## Drosophila melanogaster Blos1 – Biogenesis of lysosome-related organelles complex 1 subunit 1

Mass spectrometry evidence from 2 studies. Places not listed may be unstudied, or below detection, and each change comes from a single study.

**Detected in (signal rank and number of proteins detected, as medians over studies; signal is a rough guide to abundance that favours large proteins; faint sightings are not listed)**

larva: no. 3000 of 5000 (1 study)
prepupa: no. 4700 of 6900 (1 study)

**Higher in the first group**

P. entomophila infection (16 h) vs uninfected [dissected guts of adult male Drosophila melanogaster]: quantified only in male 16 h infected (n=5)